Trypanosoma cruzi Tc00.1047053511389.150 (Thiolase protein-like protein, putative)

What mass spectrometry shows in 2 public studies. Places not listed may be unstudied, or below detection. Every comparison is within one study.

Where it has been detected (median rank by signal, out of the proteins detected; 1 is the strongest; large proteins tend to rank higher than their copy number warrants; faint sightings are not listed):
• epimastigotes	no. 790 of 7500 (1 study)
• cultured cells	no. 460 of 1900 (1 study)
• amastigotes	no. 730 of 4700 (1 study)
• trypomastigotes	no. 700 of 3400 (1 study)
• cultured cells	no. 560 of 1900 (1 study)